Gspt2 (Eukaryotic peptide chain release factor GTP-binding subunit ERF3B), Mus musculus [Q149F3]

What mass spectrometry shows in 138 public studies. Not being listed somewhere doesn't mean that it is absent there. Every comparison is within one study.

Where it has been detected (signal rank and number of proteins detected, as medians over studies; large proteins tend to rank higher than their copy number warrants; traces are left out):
Th2 cells: no. 490 of 7100 (1 study)
bone marrow inflammatory monocytes: no. 570 of 6700 (1 study)
small cell lung cancer cells: no. 770 of 5700 (1 study)
primary myoblasts: no. 810 of 6000 (1 study)
cortical GFP-negative cells: no. 730 of 4700 (1 study)
colon (Mus musculus with Citrobacter rodentium): no. 740 of 4700 (1 study)
mini-oocytes: no. 850 of 6000 (1 study)
late 2-cell embryo: no. 810 of 5200 (2 studies, 620 to 1000)
late 1-cell embryo: no. 880 of 5200 (2 studies, 640 to 1100)
testis: no. 1200 of 8400 (3 studies, 590 to 5600)
MII oocytes: no. 920 of 5200 (3 studies, 630 to 1100)
thymus: no. 1300 of 8000 (1 study)
8-cell embryo: no. 980 of 3900 (2 studies, 650 to 1300)
4-cell embryo: no. 1000 of 3600 (2 studies, 620 to 1400)
full-grown oocytes: no. 1100 of 3800 (2 studies, 900 to 1400)
midbrain: no. 1300 of 5100 (1 study)
oocytes: no. 1100 of 3800 (4 studies, 980 to 2400)
kidney glomerulus: no. 2000 of 8800 (1 study)
CD8+ T cells: no. 1900 of 7400 (4 studies, 1200 to 3200)
hypothalamus: no. 1900 of 6300 (3 studies, 750 to 2500)
MIN6 cells: no. 2300 of 8300 (1 study)
Th17 cells: no. 1500 of 3100 (1 study)
2-cell embryo: no. 1300 of 2200 (1 study)
1-cell embryo: no. 1400 of 2500 (1 study)
quadriceps muscle: no. 1800 of 4200 (2 studies, 1000 to 2600)
neuroblastoma tumor: no. 2700 of 8200 (2 studies, 1200 to 4300)
gastrocnemius muscle: no. 2200 of 4700 (2 studies, 1900 to 2500)
pancreatic islets: no. 3000 of 8500 (2 studies, 1600 to 4300)
posterior presomitic mesoderm: no. 2800 of 7400 (1 study)
brown adipose tissue: no. 2700 of 6600 (2 studies, 620 to 4800)
microglia: no. 3100 of 8500 (2 studies, 1900 to 4300)
spleen: no. 3200 of 8700 (2 studies, 2100 to 4200)
anterior presomitic mesoderm: no. 3000 of 7500 (1 study)
striatum: no. 2700 of 6100 (6 studies, 1200 to 3800)
hippocampus: no. 2700 of 6000 (15 studies, middle half 1700 to 3300)
cerebral cortex: no. 2900 of 6800 (7 studies, 1300 to 4800)
hippocampal neurons: no. 3100 of 7300 (2 studies, 2100 to 4100)
somites: no. 3100 of 7500 (1 study)
T cells: no. 3200 of 7400 (1 study)
bone marrow-derived macrophages: no. 3200 of 7200 (2 studies, 1700 to 4800)
pluripotent stem cells: no. 3300 of 7000 (1 study)
cultured hippocampal neurons: no. 2600 of 4400 (1 study)
primary neurons: no. 3800 of 9200 (1 study)
IMG microglial cells: no. 3500 of 7700 (2 studies, 3000 to 4000)
thalamus: no. 3800 of 8800 (1 study)
spinal cord macrophages: no. 3700 of 8400 (1 study)
colon: no. 4000 of 9400 (2 studies, 2000 to 6000)
E0771 cells: no. 3300 of 6000 (1 study)
blood myeloid cells: no. 3300 of 6000 (1 study)
cerebellum: no. 3400 of 6300 (4 studies, 1400 to 4100)
pancreas: no. 3700 of 7400 (2 studies, 2900 to 4600)
cortical neurons: no. 3000 of 4900 (3 studies, 2900 to 5000)
spermatogonia: no. 3400 of 5900 (2 studies, 3200 to 3600)
lung: no. 4100 of 8500 (2 studies, 3300 to 4900)
B16-F10 cells: no. 3900 of 7400 (1 study)
subcutaneous adipose tissue: no. 3600 of 6200 (2 studies, 2000 to 5200)
ML-1 cells: no. 3800 of 7000 (1 study)
visceral adipose tissue: no. 3700 of 6300 (2 studies, 2000 to 5400)
embryonic fibroblasts: no. 4100 of 7700 (5 studies, 750 to 5400)
ovary: no. 4100 of 7900 (1 study)
retina: no. 4000 of 7300 (3 studies, 3600 to 4000)
brain: no. 3900 of 6800 (16 studies, middle half 2700 to 4500)
kidney: no. 4100 of 7400 (4 studies, 1600 to 5300)
lung adenocarcinoma cells: no. 3500 of 5500 (1 study)
spinal cord stem cell cultures: no. 4300 of 7700 (1 study)
glomeruli: no. 4900 of 9700 (1 study)
stomach: no. 4500 of 8000 (2 studies, 3500 to 5500)
prefrontal cortex: no. 4200 of 6400 (1 study)
tenocytes: no. 4100 of 6200 (1 study)
spermatocytes: no. 4400 of 7000 (1 study)
embryo head: no. 4600 of 7400 (1 study)
dorsal root ganglion: no. 5100 of 8800 (2 studies, 5000 to 5300)
intestine: no. 5300 of 8000 (1 study)
fibroblasts: no. 5400 of 7900 (1 study)
blood progenitor cells: no. 5600 of 8300 (1 study)

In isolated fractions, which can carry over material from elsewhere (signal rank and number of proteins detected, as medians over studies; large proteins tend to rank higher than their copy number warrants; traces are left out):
cerebral cortex, cytosol: no. 940 of 8200 (1 study)
hippocampus, cytosol: no. 950 of 7800 (1 study)
striatum, synaptosomes: no. 1600 of 7800 (1 study)
cerebral cortex, synaptosomes: no. 1600 of 8100 (1 study)
hippocampus, synaptosomes: no. 1800 of 8100 (1 study)

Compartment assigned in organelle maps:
mitochondrion (UniProt gives cytoplasm): E14TG2a cells

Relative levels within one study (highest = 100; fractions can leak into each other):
brain 100, liver 26, kidney 24

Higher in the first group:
activated vs naive, in primary B cells from mouse lymph nodes: 5.2-fold (n=3)
LPS and IL-4 (24 h) vs naive, in CD19+ B cells sorted from lymph nodes of adult C57BL/6 mice: 3.4-fold (n=3)
anti-CD40 (40 h) vs naive, in B cells purified from lymph nodes of adult C57BL/6 mice: 2.3-fold (n=3)
anti-CD40 + IL-4 (40 h) vs naive, in B cells purified from lymph nodes of adult C57BL/6 mice: 3.8-fold (n=3)
anti-IgM (40 h) vs naive, in B cells purified from lymph nodes of adult C57BL/6 mice: 4.1-fold (n=3)
anti-IgM + anti-CD40 (40 h) vs naive, in B cells purified from lymph nodes of adult C57BL/6 mice: 3.9-fold (n=3); this study has 2 more such comparisons
CD3/CD28 activation for 48 h vs non-stimulated, empty vector, in primary CD4+ T cells from mice transduced with an empty vector: 1.7-fold (n=4)
CD3/CD28 stimulation for 48 h vs not stimulated, Foxk1 knockout, in CD8+ T cells from wild-type mice: 2.3-fold (n=4)
Apc/Smad4 intestinal cancer cachexia vs wild-type littermates, females, in liver of C57BL/6N-background mice: 1.4-fold (n=2)

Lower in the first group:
XO vs XX wild type, in female 1.8 XX mouse embryonic stem cells: 2.1-fold (n=6)
48 h vs 0 h, in mouse embryonic stem cell-derived gastruloids: quantified only in 0 h (n=3)
Slc6a6 (TauT) knockout vs wild type, in Lin-negative leukemia stem cells sorted from spleens of leukemic mice: 1.6-fold (n=5)
zygotene vs leptotene spermatocytes, in sorted male germ cells from mouse testis: 2.7-fold (n=3)

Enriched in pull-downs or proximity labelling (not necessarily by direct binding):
PSD-targeted TurboID vs no TurboID, in streptavidin pull-downs from somatosensory cortex of Tlx3-Cre mice (layer 5 IT neurons): 2.4-fold (n=2)

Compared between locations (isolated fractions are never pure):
GFP-positive interneurons vs GFP-negative cells, both sham, in Mus musculus: 2.2-fold lower (n=6)
kidney vs brain, in Mus musculus: 4.3-fold lower (n=2)
liver vs brain, in Mus musculus: 3.9-fold lower (n=2)
nucleus vs cytosol, in mouse neural stem cells: 3.8-fold lower (n=4)